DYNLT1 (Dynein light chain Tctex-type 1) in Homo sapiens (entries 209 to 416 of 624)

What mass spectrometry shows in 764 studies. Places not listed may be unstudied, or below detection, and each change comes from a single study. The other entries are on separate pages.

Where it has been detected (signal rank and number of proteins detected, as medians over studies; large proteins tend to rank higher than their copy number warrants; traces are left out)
Ishikawa cells | rank 2000 of 3900 (1 study)
C-28/I2 cells | rank 1900 of 3800 (1 study)
renal proximal tubular epithelial cells | rank 2700 of 7500 (1 study)
glioblastoma cells | rank 2700 of 7200 (3 studies, 1300 to 4900)
HUVEC-CS cells | rank 2400 of 5900 (1 study)
NCH82 cells | rank 1600 of 2600 (1 study)
SCC61 cells | rank 1800 of 3300 (1 study)
HFF-1 cells (Homo sapiens with Human betaherpesvirus 5) | rank 2300 of 5100 (1 study)
H226 cells | rank 1800 of 3100 (1 study)
brain | rank 2400 of 5700 (2 studies)
fibroblasts (Homo sapiens with human cytomegalovirus) | rank 2600 of 6600 (1 study)
induced pluripotent stem cells | rank 2800 of 7700 (17 studies, middle half 1800 to 4600)
H4 cells | rank 2300 of 5100 (1 study)
K029A cells | rank 2600 of 6600 (1 study)
BxPC-3 cells | rank 1900 of 3300 (3 studies, 1600 to 1900)
breast cell lines | rank 1600 of 2300 (1 study)
KARPAS-45 cells | rank 1900 of 3400 (1 study)
iPSC-derived cardiomyocyte differentiation culture | rank 2100 of 4400 (1 study)
RKO cells | rank 2800 of 7300 (3 studies, 1900 to 4400)
MCF10A cells | rank 2800 of 7200 (5 studies, 1700 to 3500)
iPS cells | rank 2100 of 4300 (3 studies, 2100 to 3400)
LUHMES cells | rank 2200 of 4700 (2 studies, 1700 to 2700)
2102Ep cells | rank 1800 of 3200 (1 study)
T cells | rank 1800 of 3000 (3 studies, 1300 to 3400)
A549 cells (Homo sapiens with Human adenovirus C serotype 5) | rank 2400 of 5600 (1 study)
MIA PaCa-2 cells | rank 2300 of 5200 (10 studies, middle half 1500 to 3500)
hepatocytes | rank 2200 of 4500 (1 study)
granulosa cells | rank 2100 of 4000 (2 studies)
interventricular septum | rank 2400 of 5400 (1 study)
bronchial epithelial cells (Homo sapiens with Severe acute respiratory syndrome coronavirus 2) | rank 2400 of 5400 (1 study)
neuroepithelial stem cells | rank 1900 of 3200 (1 study)
HPDE cells | rank 1600 of 2500 (1 study)
HEK293 cells | rank 2700 of 6700 (34 studies, middle half 2000 to 3600)
A549 cells (Homo sapiens with Severe acute respiratory syndrome coronavirus 2) | rank 2100 of 4100 (4 studies, 1200 to 3800)
H4 neuroglioma cells | rank 1900 of 3500 (1 study)
endothelial cells | rank 2200 of 4300 (1 study)
iPSC-derived cardiac cells | rank 2700 of 6800 (1 study)
MV4-11 cells | rank 2700 of 6700 (5 studies, 1300 to 4300)
differentiated neurons | rank 1900 of 3200 (1 study)
HepAD38 cells | rank 2200 of 4400 (1 study)
MDA-MB-231 cells | rank 2300 of 4900 (19 studies, middle half 1600 to 2800)
KURAMOCHI cells | rank 2400 of 5100 (1 study)
occipital cortex | rank 2100 of 3800 (1 study)
colorectal tumor | rank 2600 of 6100 (3 studies, 1700 to 3200)
AMO-1 cells | rank 2400 of 5300 (1 study)
cerebellum | rank 2000 of 3400 (2 studies, 1300 to 2700)
LPS141 cells | rank 2700 of 6600 (1 study)
HSMM-C3 cells | rank 2200 of 4100 (1 study)
BeWo b30 cells | rank 2100 of 4000 (1 study)
NB4 cells | rank 2100 of 3800 (1 study)
lung tumor | rank 2300 of 4700 (5 studies, 1700 to 4900)
fibroblasts | rank 2300 of 4700 (4 studies, 1500 to 4600)
acute myeloid leukemia cells | rank 2200 of 4300 (1 study)
MRC-5 cells | rank 2300 of 4700 (2 studies, 590 to 4100)
HCT116 cells | rank 2600 of 5600 (20 studies, middle half 2200 to 3600)
lung | rank 2500 of 5300 (6 studies, 1300 to 3500)
A2780 cells | rank 2900 of 7300 (3 studies, 2100 to 4300)
keratinocytes | rank 2200 of 4100 (6 studies, 1200 to 3100)
bronchial epithelial cells (Homo sapiens with Severe acute respiratory syndrome-related coronavirus) | rank 2500 of 5400 (1 study)
SW480 cells | rank 3100 of 8200 (4 studies, 870 to 3800)
left ventricle | rank 2400 of 5000 (5 studies, 1500 to 3000)
LP-1 cells | rank 3100 of 8100 (1 study)
JeKo-1 cells | rank 2600 of 5500 (1 study)
JSQ-3 cells | rank 2000 of 3300 (1 study)
hCMEC/D3 cells | rank 2600 of 5500 (2 studies, 2000 to 3100)
HaCaT cells | rank 3200 of 8400 (3 studies, 2300 to 5400)
mesenchymal stem cells | rank 2000 of 3300 (3 studies, 1800 to 3000)
coronary artery smooth muscle cells | rank 2100 of 3600 (2 studies, 1900 to 2300)
blastocyst | rank 2600 of 5800 (1 study)
U-87 MG cells | rank 3000 of 7400 (3 studies, 1800 to 4300)
bone marrow mesenchymal stem cells | rank 2200 of 4000 (1 study)
PSN1 cells | rank 3300 of 8900 (1 study)
ES-2 cells | rank 2400 of 4800 (1 study)
adipose-derived stem cells | rank 2000 of 3100 (1 study)
Ramos cells | rank 2600 of 5500 (4 studies, 1800 to 3400)
MDA-MB-468 cells | rank 2900 of 6700 (3 studies, 1600 to 3400)
H460 cells | rank 1900 of 3000 (1 study)
honeycomb cyst airway | rank 2100 of 3500 (1 study)
NIH:OVCAR-3 cells | rank 2500 of 4900 (1 study)
NCI-H292 cells | rank 2800 of 6000 (1 study)
A-498 cells | rank 2600 of 5300 (2 studies, 1400 to 3800)
IGROV1 cells | rank 2600 of 5200 (1 study)
enteroids | rank 2900 of 6300 (1 study)
AC16 cells (Homo sapiens with Severe acute respiratory syndrome coronavirus 2) | rank 2400 of 4400 (1 study)
SCaBER cells | rank 2700 of 5400 (1 study)
SK-N-SH cells (Homo sapiens with Severe acute respiratory syndrome coronavirus 2) | rank 2500 of 4600 (1 study)
A673 cells | rank 2900 of 6300 (1 study)
EBC-1 cells | rank 3100 of 7100 (1 study)
monocyte-derived macrophages | rank 2700 of 5700 (7 studies, 1300 to 4500)
peripheral blood AML blasts | rank 2700 of 5500 (1 study)
thyroid gland | rank 2300 of 4000 (1 study)
bone marrow stromal stem cells | rank 2200 of 3700 (1 study)
PC-3 cells | rank 3100 of 7000 (4 studies, 2300 to 3500)
BT-474 cells | rank 2900 of 6100 (3 studies, 1600 to 3000)
BT-549 cells | rank 2500 of 4800 (1 study)
Huh7 cells | rank 3300 of 7900 (6 studies, 1600 to 4600)
pheochromocytoma cells | rank 2200 of 3600 (1 study)
neutrophils | rank 2000 of 3000 (1 study)
cholangiocytes | rank 3200 of 7500 (1 study)
bronchial epithelial cells | rank 2500 of 4600 (2 studies)
mammary epithelial and breast cancer cell lines | rank 2400 of 4300 (1 study)
OECM-1 cells | rank 3000 of 6700 (1 study)
iPSC-derived midbrain progenitor cells | rank 3000 of 6700 (1 study)
SK-N-BE(2) cells (Homo sapiens with Human alphaherpesvirus 3) | rank 2800 of 5600 (1 study)
trophectoderm stem cells | rank 2000 of 3000 (1 study)
P12-ICHIKAWA cells | rank 2200 of 3300 (1 study)
embryonic stem cells | rank 3200 of 7200 (5 studies, 1000 to 5800)
internal thoracic artery endothelial cells | rank 2100 of 3000 (1 study)
brown adipocytes | rank 2100 of 3100 (1 study)
activated CD4+ T cells | rank 2200 of 3400 (1 study)
H441 cells | rank 3300 of 7700 (2 studies, 3300 to 3400)
SK-MEL-28 cells | rank 3200 of 7000 (2 studies, 2100 to 4200)
iPSC-derived astrocytes | rank 3100 of 6900 (3 studies, 2600 to 3300)
monocytes | rank 2400 of 3900 (1 study)
HSB-2 cells | rank 2200 of 3300 (1 study)
organotypic epidermis | rank 3100 of 6700 (1 study)
Caco-2 cells | rank 3000 of 6000 (4 studies, 2300 to 3800)
A549-ACE2 cells | rank 2600 of 4700 (2 studies, 2400 to 2800)
bronchoalveolar lavage fluid | rank 2600 of 4600 (1 study)
Capan-2 cells | rank 2300 of 3700 (2 studies, 1600 to 3000)
pancreatic cancer cells | rank 3300 of 7000 (2 studies, 1100 to 5400)
CCRF-CEM cells | rank 2300 of 3600 (1 study)
glioblastoma tumor | rank 2200 of 3100 (1 study)
A549 cells (Homo sapiens with Influenza A virus) | rank 2800 of 5100 (2 studies, 2700 to 2900)
neuroblastoma cells | rank 2400 of 3800 (1 study)
EGI-1 cells | rank 3000 of 5800 (1 study)
A549-ACE2 cells (Homo sapiens with Severe acute respiratory syndrome coronavirus 2) | rank 2800 of 5000 (2 studies, 2700 to 2800)
K562 cells | rank 3300 of 6900 (16 studies, middle half 2100 to 3900)
PNT1A cells | rank 2900 of 5300 (1 study)
iPSC-derived endothelial cells | rank 3200 of 6700 (1 study)
SK-BR-3 cells | rank 2600 of 4500 (2 studies, 1600 to 3600)
right atrial appendage | rank 2500 of 3900 (1 study)
DKFZ-BT66 cells | rank 3000 of 5700 (1 study)
left atrium | rank 2900 of 5300 (1 study)
white matter | rank 2400 of 3600 (1 study)
OPM-2 cells | rank 3600 of 8100 (1 study)
SK-HEP-1 cells | rank 2400 of 3600 (1 study)
soleus muscle | rank 3000 of 5800 (1 study)
brain microvascular endothelial cells | rank 2800 of 4900 (5 studies, 2100 to 3400)
paraganglioma | rank 2400 of 3500 (1 study)
RH36 cells | rank 2600 of 4300 (1 study)
head and neck squamous cell carcinoma tumor | rank 3800 of 9200 (1 study)
peripheral blood leukemia cells | rank 3000 of 5600 (3 studies, 2800 to 3200)
HAP1 cells | rank 3400 of 7000 (9 studies, middle half 1700 to 3800)
blood neutrophils | rank 2600 of 4100 (5 studies, 2000 to 2900)
iPSC-derived astrocytes (Homo sapiens with JC polyomavirus) | rank 3500 of 7600 (1 study)
MOLT-16 cells | rank 2300 of 3400 (1 study)
urinary bladder | rank 2700 of 4600 (1 study)
A549-ACE2 cells (Homo sapiens with Severe acute respiratory syndrome-related coronavirus) | rank 2800 of 4800 (1 study)
liver | rank 2800 of 4900 (2 studies, 2600 to 3100)
22Rv1 cells | rank 2900 of 5100 (4 studies, 1700 to 3400)
T-ALL cells | rank 3500 of 7500 (1 study)
liver sinusoidal endothelial cells | rank 3400 of 6800 (1 study)
iPSC-derived myoblasts | rank 3100 of 5700 (1 study)
right atrium | rank 3000 of 5300 (1 study)
HPNE cells | rank 2900 of 4900 (1 study)
embryoid bodies | rank 2800 of 4700 (1 study)
femoral artery | rank 2500 of 3600 (1 study)
astrocytes | rank 2900 of 4800 (2 studies, 2500 to 3200)
U251 cells | rank 2800 of 4500 (2 studies, 2300 to 3300)
A549 cells | rank 3300 of 6500 (21 studies, middle half 2300 to 4100)
peripheral blood leukocytes | rank 2600 of 4100 (1 study)
articular chondrocytes | rank 3500 of 7200 (1 study)
THP-1 macrophages | rank 2900 of 4800 (3 studies, 2000 to 3000)
JHOC-5 cells | rank 3500 of 6900 (2 studies, 3100 to 3800)
Huh7 cells (Homo sapiens with Severe acute respiratory syndrome coronavirus 2) | rank 3200 of 5900 (2 studies, 2400 to 4000)
A549 cells (Homo sapiens with Simian adenovirus Y25 with Severe acute respiratory syndrome coronavirus 2) | rank 3400 of 6400 (1 study)
BE(2)-C cells | rank 3100 of 5400 (2 studies, 1700 to 4500)
UM-UC-3 cells | rank 3000 of 5200 (1 study)
gingival fibroblasts (Homo sapiens with Human alphaherpesvirus 1) | rank 3000 of 5200 (1 study)
1321N1 cells | rank 4400 of 11000 (1 study)
HMy2.C1R cells | rank 3700 of 7700 (1 study)
choroid plexus organoids | rank 3400 of 6300 (1 study)
SK-MEL-2 cells | rank 3800 of 8000 (1 study)
iPSC-derived neural cells | rank 3900 of 8300 (1 study)
293T cells | rank 3700 of 7600 (1 study)
Calu-3 cells (Homo sapiens with Severe acute respiratory syndrome coronavirus 2) | rank 3700 of 7400 (3 studies, 2100 to 3800)
kidney | rank 2700 of 3900 (1 study)
SU.86.86 cells | rank 3800 of 7900 (1 study)
urothelial cells | rank 3700 of 7500 (1 study)
THP-1 cells (Homo sapiens with Semliki Forest virus) | rank 3000 of 4900 (1 study)
aortic smooth muscle cells | rank 3100 of 5300 (1 study)
293T cells (Homo sapiens with Severe acute respiratory syndrome coronavirus 2) | rank 3800 of 7600 (1 study)
tumor-associated macrophages | rank 2900 of 4700 (2 studies, 1400 to 4500)
T24 cells | rank 3300 of 5700 (3 studies, 1300 to 3800)
AGS cells | rank 3100 of 5300 (3 studies, 2800 to 3700)
LS1034 cells | rank 3900 of 7900 (1 study)
urothelial cells (Homo sapiens with BK polyomavirus) | rank 3800 of 7500 (1 study)
BT-20 cells | rank 3400 of 6000 (2 studies, 1400 to 5400)
HFFF-TERT fibroblasts | rank 3600 of 6900 (2 studies, 2400 to 4800)
Calu-3 cells | rank 3800 of 7400 (2 studies, 3500 to 4000)
prostate cancer cells | rank 4300 of 9600 (1 study)
hippocampal graft (Homo sapiens with Mus musculus) | rank 3900 of 7600 (1 study)
HFFF-TERT fibroblasts (Homo sapiens with Vaccinia virus) | rank 3700 of 6900 (2 studies, 2500 to 4900)
OCI-AML3 cells | rank 2800 of 4100 (1 study)
Huh7 cells (Homo sapiens with SARS coronavirus) | rank 3600 of 6500 (1 study)
pericytes (Homo sapiens with Human immunodeficiency virus 1 with Severe acute respiratory syndrome coronavirus 2) | rank 3600 of 6500 (1 study)
HEL cells | rank 3300 of 5500 (1 study)
cancer-associated fibroblasts | rank 3700 of 6700 (2 studies, 3500 to 3900)
pericytes | rank 3600 of 6500 (1 study)
low-grade serous ovarian carcinoma cell lines | rank 3300 of 5500 (1 study)
MEG-01 cells | rank 3900 of 7400 (1 study)
KG-1 cells | rank 3500 of 6000 (1 study)
melanoma cells | rank 3900 of 7400 (1 study)
astrocytes (Homo sapiens with Severe acute respiratory syndrome coronavirus 2) | rank 3400 of 5600 (1 study)
LS180 cells | rank 4700 of 11000 (1 study)
pericytes (Homo sapiens with Severe acute respiratory syndrome coronavirus 2) | rank 3700 of 6500 (1 study)
SET-2 cells | rank 3600 of 5900 (1 study)